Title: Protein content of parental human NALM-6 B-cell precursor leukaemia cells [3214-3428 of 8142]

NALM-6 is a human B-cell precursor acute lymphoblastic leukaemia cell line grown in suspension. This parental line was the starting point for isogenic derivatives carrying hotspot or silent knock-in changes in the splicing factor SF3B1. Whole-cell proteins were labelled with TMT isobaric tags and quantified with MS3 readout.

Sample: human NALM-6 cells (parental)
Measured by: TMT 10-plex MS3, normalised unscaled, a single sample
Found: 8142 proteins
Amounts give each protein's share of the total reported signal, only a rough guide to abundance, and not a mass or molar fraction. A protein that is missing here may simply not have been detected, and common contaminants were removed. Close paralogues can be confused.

symbol	description	amount (ppm)
PGLS	6-phosphogluconolactonase	78
TRIM27	Zinc finger protein RFP	78
CHMP2B	Charged multivesicular body protein 2b	78
MYL4	Myosin light chain 4	78
N4BP2	NEDD4-binding protein 2	78
MAN2B1	Lysosomal alpha-mannosidase	78
UBE2T	Ubiquitin-conjugating enzyme E2 T	78
SGO2	Shugoshin 2	78
DPY19L1	Protein C-mannosyl-transferase DPY19L1	78
EDC3	Enhancer of mRNA-decapping protein 3	78
PPP4R3B	Serine/threonine-protein phosphatase 4 regulatory subunit 3B	78
ING5	Inhibitor of growth protein 5	78
CD47	Leukocyte surface antigen CD47	78
PSMB6	Proteasome subunit beta type-6	78
ESCO2	N-acetyltransferase ESCO2	78
UTP23	rRNA-processing protein UTP23 homolog	78
ACSF3	Malonate--CoA ligase ACSF3, mitochondrial	78
NEPRO	Nucleolus and neural progenitor protein	78
SNX4	Sorting nexin-4	78
DAXX	Death domain-associated protein 6	78
NRDE2	Nuclear exosome regulator NRDE2	78
TXN2	Thioredoxin, mitochondrial	78
NUMB	Protein numb homolog	78
VAMP7	Vesicle-associated membrane protein 7	78
SENP3	Sentrin-specific protease 3	78
CPD	Carboxypeptidase D	77
GMNN	Geminin	77
MRPL15	Large ribosomal subunit protein uL15m	77
GALE	UDP-glucose 4-epimerase	77
TCF25	Ribosome quality control complex subunit TCF25	77
MCAT	Malonyl-CoA-acyl carrier protein transacylase, mitochondrial	77
PIH1D1	PIH1 domain-containing protein 1	77
ACSM3	Acyl-coenzyme A synthetase ACSM3, mitochondrial	77
NAGK	N-acetyl-D-glucosamine kinase	77
SPC24	Kinetochore protein Spc24	77
EIF4E2	Eukaryotic translation initiation factor 4E type 2	77
PMS1	PMS1 protein homolog 1	77
CXXC1	CXXC-type zinc finger protein 1	77
RPAP2	Putative RNA polymerase II subunit B1 CTD phosphatase RPAP2	77
HIBADH	3-hydroxyisobutyrate dehydrogenase, mitochondrial	77
OTUD6B	Deubiquitinase OTUD6B	77
HSPA13	Heat shock 70 kDa protein 13	77
ATP5F1D	ATP synthase F(1) complex subunit delta, mitochondrial	77
PNKP	Bifunctional polynucleotide phosphatase/kinase	77
APOL2	Apolipoprotein L2	77
FAH	Fumarylacetoacetase	77
ANAPC5	Anaphase-promoting complex subunit 5	77
CNNM3	Metal transporter CNNM3	77
MTHFR	Methylenetetrahydrofolate reductase (NADPH)	77
LEMD2	LEM domain-containing protein 2	77
TXNL4A	Thioredoxin-like protein 4A	77
TAF7	Transcription initiation factor TFIID subunit 7	77
GFM2	Ribosome-releasing factor 2, mitochondrial	76
GABARAPL2	Gamma-aminobutyric acid receptor-associated protein-like 2	76
SQLE	Squalene monooxygenase	76
STX4	Syntaxin-4	76
ALOX5	Polyunsaturated fatty acid 5-lipoxygenase	76
RBMX2	RNA-binding motif protein, X-linked 2	76
ZNF280C	Zinc finger protein 280C	76
SDCBP	Syntenin-1	76
CMSS1	Protein CMSS1	76
YES1	Tyrosine-protein kinase Yes	76
POLR1C	DNA-directed RNA polymerases I and III subunit RPAC1	76
MIER1	Mesoderm induction early response protein 1	76
GALNT1	Polypeptide N-acetylgalactosaminyltransferase 1	76
VIPAS39	Spermatogenesis-defective protein 39 homolog	76
KDM4A	Lysine-specific demethylase 4A	76
CKAP2L	Cytoskeleton-associated protein 2-like	76
PXN	Paxillin	76
IFI35	Interferon-induced 35 kDa protein	76
C5orf51	chromosome 5 open reading frame 51	76
RPA3	Replication protein A 14 kDa subunit	76
EPB41L1	Band 4.1-like protein 1	76
CWC25	Pre-mRNA-splicing factor CWC25 homolog	76
CBX2	Chromobox protein homolog 2	76
ISCU	Iron-sulfur cluster assembly enzyme ISCU	76
CETN3	Centrin-3	76
CNN2	Calponin-2	76
MOSPD2	Motile sperm domain-containing protein 2	76
RAB5B	Ras-related protein Rab-5B	76
SLC7A1	High affinity cationic amino acid transporter 1	76
CRYZL1	Quinone oxidoreductase-like protein 1	76
TRAFD1	TRAF-type zinc finger domain-containing protein 1	76
UBAP1	Ubiquitin-associated protein 1	76
ELP6	Elongator complex protein 6	76
MED13	Mediator of RNA polymerase II transcription subunit 13	76
RNASEL	2-5A-dependent ribonuclease	76
SUV39H1	Histone-lysine N-methyltransferase SUV39H1	76
YTHDF1	YTH domain-containing family protein 1	76
ZNF148	Zinc finger protein 148	76
EXOSC2	Exosome complex component RRP4	76
ECT2	Protein ECT2	76
NIN	Ninein	76
RRP36	Ribosomal RNA processing protein 36 homolog	76
SLBP	Histone RNA hairpin-binding protein	75
CTBP1	C-terminal-binding protein 1	75
VPS41	Vacuolar protein sorting-associated protein 41 homolog	75
OXR1	Oxidation resistance protein 1	75
TMX3	Protein disulfide-isomerase TMX3	75
USP1	Ubiquitin carboxyl-terminal hydrolase 1	75
NFIA	Nuclear factor 1 A-type	75
PWP1	Periodic tryptophan protein 1 homolog	75
WWP2	NEDD4-like E3 ubiquitin-protein ligase WWP2	75
INTS12	Integrator complex subunit 12	75
FLAD1	FAD synthase	75
FIBP	Acidic fibroblast growth factor intracellular-binding protein	75
UHRF1BP1	UHRF1 binding protein 1	75
CASK	Peripheral plasma membrane protein CASK	75
ABCB10	ATP-binding cassette sub-family B member 10, mitochondrial	75
QSER1	Glutamine and serine-rich protein 1	75
HLA-DPB1	HLA class II histocompatibility antigen, DP beta 1 chain	75
CDC20	Cell division cycle protein 20 homolog	75
C7orf50	chromosome 7 open reading frame 50	75
PEA15	Astrocytic phosphoprotein PEA-15	75
CENPV	Centromere protein V	75
RAP1B	Ras-related protein Rap-1b	75
TXNDC9	Thioredoxin domain-containing protein 9	75
RSBN1	Lysine-specific demethylase 9	75
SHOC2	Leucine-rich repeat protein SHOC-2	75
ERLEC1	Endoplasmic reticulum lectin 1	74
UBE3C	Ubiquitin-protein ligase E3C	74
TIMM9	Mitochondrial import inner membrane translocase subunit Tim9	74
ASCC2	Activating signal cointegrator 1 complex subunit 2	74
ATG2B	Autophagy-related protein 2 homolog B	74
FLI1	Friend leukemia integration 1 transcription factor	74
CREB1	Cyclic AMP-responsive element-binding protein 1	74
EARS2	Nondiscriminating glutamyl-tRNA synthetase EARS2, mitochondrial	74
CSNK1E	Casein kinase I isoform epsilon	74
LGALS8	Galectin-8	74
DGKZ	Diacylglycerol kinase zeta	74
NPC1	NPC intracellular cholesterol transporter 1	74
BNIP1	Vesicle transport protein SEC20	74
TSTA3	tissue specific transplantation antigen P35B	74
CC2D1B	Coiled-coil and C2 domain-containing protein 1B	74
MAP3K7	Mitogen-activated protein kinase kinase kinase 7	74
CWC15	Spliceosome-associated protein CWC15 homolog	74
MKRN2	E3 ubiquitin-protein ligase makorin-2	74
PDPK1	3-phosphoinositide-dependent protein kinase 1	74
MFN1	Mitofusin-1	74
TLN2	Talin-2	74
MYEF2	Myelin expression factor 2	74
HPF1	Histone PARylation factor 1	74
CIZ1	Cip1-interacting zinc finger protein	74
QRSL1	Glutamyl-tRNA(Gln) amidotransferase subunit A, mitochondrial	74
SELENOF	Selenoprotein F	74
NECAP2	Adaptin ear-binding coat-associated protein 2	74
TJP2	Tight junction protein 2	74
TTI2	TELO2-interacting protein 2	74
AGAP1	Arf-GAP with GTPase, ANK repeat and PH domain-containing protein 1	74
TRMT112	Multifunctional methyltransferase subunit TRM112-like protein	74
RNF169	E3 ubiquitin-protein ligase RNF169	74
DENND4C	DENN domain-containing protein 4C	74
RPE	Ribulose-phosphate 3-epimerase	74
MPHOSPH8	M-phase phosphoprotein 8	74
RPL7L1	Ribosomal protein uL30-like	73
C12orf43	chromosome 12 open reading frame 43	73
IBA57	Iron-sulfur cluster assembly factor IBA57, mitochondrial	73
WDR4	tRNA (guanine-N(7)-)-methyltransferase non-catalytic subunit WDR4	73
ACAA1	3-ketoacyl-CoA thiolase, peroxisomal	73
NDUFA12	NADH dehydrogenase [ubiquinone] 1 alpha subcomplex subunit 12	73
CCDC51	Mitochondrial potassium channel	73
DPP7	Dipeptidyl peptidase 2	73
MAPKAPK3	MAP kinase-activated protein kinase 3	73
WIPI2	WD repeat domain phosphoinositide-interacting protein 2	73
SSU72	RNA polymerase II subunit A C-terminal domain phosphatase SSU72	73
SNRPC	U1 small nuclear ribonucleoprotein C	73
FPGS	Folylpolyglutamate synthase, mitochondrial	73
CDAN1	Codanin-1	73
GINS1	DNA replication complex GINS protein PSF1	73
UBL4A	Ubiquitin-like protein 4A	73
IGBP1	Immunoglobulin-binding protein 1	73
FAM111B	Serine protease FAM111B	73
RPP30	Ribonuclease P protein subunit p30	73
SIRT2	NAD-dependent protein deacetylase sirtuin-2	73
OARD1	ADP-ribose glycohydrolase OARD1	73
GLTP	Glycolipid transfer protein	73
PSMF1	Proteasome inhibitor PI31 subunit	73
MRPL49	Large ribosomal subunit protein mL49	73
CTSB	Cathepsin B	73
MAP4K1	Mitogen-activated protein kinase kinase kinase kinase 1	73
TMEM165	Putative divalent cation/proton antiporter TMEM165	73
RBBP9	Serine hydrolase RBBP9	73
TBC1D10B	TBC1 domain family member 10B	73
DOT1L	Histone-lysine N-methyltransferase, H3 lysine-79 specific	73
POU2F1	POU domain, class 2, transcription factor 1	73
NMNAT1	Nicotinamide/nicotinic acid mononucleotide adenylyltransferase 1	72
SNRNP27	U4/U6.U5 small nuclear ribonucleoprotein 27 kDa protein	72
HGH1	Protein HGH1 homolog	72
PAAF1	Proteasomal ATPase-associated factor 1	72
TAF5	Transcription initiation factor TFIID subunit 5	72
PRKD2	Serine/threonine-protein kinase D2	72
STIM2	Stromal interaction molecule 2	72
ARMC10	Armadillo repeat-containing protein 10	72
PCCA	Propionyl-CoA carboxylase alpha chain, mitochondrial	72
HMGA1	High mobility group protein HMG-I/HMG-Y	72
DHX34	Probable ATP-dependent RNA helicase DHX34	72
F11R	Junctional adhesion molecule A	72
ZNF24	Zinc finger protein 24	72
PIP5K1A	Phosphatidylinositol 4-phosphate 5-kinase type-1 alpha	72
PNO1	RNA-binding protein PNO1	72
UHRF1BP1L	UHRF1 binding protein 1 like	72
LSM7	U6 snRNA-associated Sm-like protein LSm7	72
EPN1	Epsin-1	72
GALK2	N-acetylgalactosamine kinase	72
EXOSC1	Exosome complex component CSL4	72
THAP12	52 kDa repressor of the inhibitor of the protein kinase	72
RBBP8	DNA endonuclease RBBP8	72
CCS	Copper chaperone for superoxide dismutase	72
MRM3	rRNA methyltransferase 3, mitochondrial	72
STRN4	Striatin-4	72
C17orf75	Protein Njmu-R1	72
CEP128	Centrosomal protein of 128 kDa	72
IMPAD1	inositol monophosphatase domain containing 1	72
DOPEY2	dopey family member 2	72
PARVG	Gamma-parvin	72